## Mus musculus Six5 (Homeobox protein SIX5) [P70178]

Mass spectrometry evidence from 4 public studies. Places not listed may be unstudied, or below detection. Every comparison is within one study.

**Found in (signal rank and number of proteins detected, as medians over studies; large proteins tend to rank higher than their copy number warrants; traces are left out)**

• kidney; no. 4300 of 6800 (1 study)

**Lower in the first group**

• mouse EPP2 pancreatic cancer cells with doxycycline-induced Cas9 | Elp3 knockout vs control, both with 50 nM rapamycin | 3.3x (n=5)

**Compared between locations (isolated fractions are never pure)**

• mouse neural stem cells | nucleus vs whole cell input | 2.3x higher (n=4)

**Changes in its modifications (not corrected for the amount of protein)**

• S57 phosphorylation (P70178): mouse 3T3-L1 adipocytes differentiated in culture | insulin (100 nM, 10 min) vs no insulin, in antimycin A-treated cells | 2x higher (n=4)